Pseudomonas putida PP_2121 (Lipoprotein) [Q88L16]

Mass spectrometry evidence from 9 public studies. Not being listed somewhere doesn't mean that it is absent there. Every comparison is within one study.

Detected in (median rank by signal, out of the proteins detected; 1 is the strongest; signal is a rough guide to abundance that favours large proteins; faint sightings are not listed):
• cultured cells | rank 1000 of 2100 (9 studies, middle half 880 to 1300)

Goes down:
• engineered Pseudomonas putida KT2440 strain grown in M9 minimal medium; p-coumarate added to D-alanine and L-malate vs D-alanine and L-malate alone: 2.7× (n=3)
• Pseudomonas putida KT2440 strain HGL0496 cultured in M9 glucose medium; isoprenol vs no isoprenol: 2.8× (n=3)
• Pseudomonas putida KT2440 strain HGL0500 cultured in M9 glucose medium; isoprenol vs no isoprenol: 2.7× (n=3)
• Pseudomonas putida KT2440 strain HGL0638 cultured in M9 glucose medium; isoprenol vs no isoprenol: 2.1× (n=3)
• Pseudomonas putida KT2440 engineered strain 2595; 48 h vs 8 h in tubes: 1.9× (n=3)
• Pseudomonas putida KT2440 cells; 50 uM PQQ vs DMSO, start-phase culture: 1.6× (n=4)